ATP2C2 Calcium-transporting ATPase type 2C member 2 in Homo sapiens

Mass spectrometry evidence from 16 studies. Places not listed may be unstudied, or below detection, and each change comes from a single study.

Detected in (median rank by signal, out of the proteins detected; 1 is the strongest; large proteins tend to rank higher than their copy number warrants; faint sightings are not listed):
• SU.86.86 cells — no. 3300 of 7900 (1 study)
• SW1463 cells — no. 3700 of 8600 (1 study)
• colon goblet cells — no. 3900 of 6800 (1 study)
• MCF7 cells — no. 4200 of 7800 (3 studies, 2800 to 5800)
• colon organoids — no. 4600 of 7500 (1 study)
• colorectal cancer organoids — no. 4200 of 6200 (1 study)
• LS180 cells — no. 6000 of 11000 (1 study)
• colorectal tumor — no. 5900 of 10000 (1 study)
• MDA-MB-468 cells — no. 7500 of 11000 (1 study)

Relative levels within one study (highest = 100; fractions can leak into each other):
• LCC2 cells 100, SK-BR-3 cells 92, MCF7 cells 87, HCC1937 cells 83, down to HCC1569 cells 43
• HCC1419 cells 100, MCF7 cells 67, SUM149PT cells 59, HCC1143 cells 45, down to MDA-MB-157 cells 26
• SUM185PE cells 100, MDA-MB-453 cells 90, HCC1937 cells 69, MDA-MB-468 cells 65, down to MDA-MB-231 cells 38
• SU.86.86 cells 100, KYSE-270 cells 8

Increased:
• long-term estrogen-deprived (LTED) vs parental, both serum-starved and unstimulated, in human MCF7 breast cancer cells: 1.5× (n=3)
• long-term estrogen-deprived (LTED) cells in their own estrogen-free medium vs parental cells in normal medium, in human MCF7 breast cancer cells: 1.5× (n=3)
• long-term estrogen deprivation vs parental regular medium, in human MCF7 breast cancer cells: 1.7× (n=3)

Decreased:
• auxin-induced UPF1 depletion (24 h) vs DMSO, in human HCT116 cells with auxin-inducible degron-tagged UPF1: 1.5× (n=4)
• large cell carcinoma vs adenocarcinoma, in early-stage non-small cell lung cancer tumours: 1.4× (n=22)
• 5 uM brequinar (24 h) vs DMSO, in human PaTu-8902 pancreatic cancer cells: 1.3× (n=3)
• 500 nM brequinar (7 days) vs DMSO, in human PaTu-8902 pancreatic cancer cells: 1.6× (n=3)
• 5 uM brequinar (7 days) vs DMSO, in human PaTu-8902 pancreatic cancer cells: 2.5× (n=3)
• acidic pH 6.4 vs pH 7.4, both in hypoxia, in human SW1222 colorectal cancer cells: 1.6× (n=3)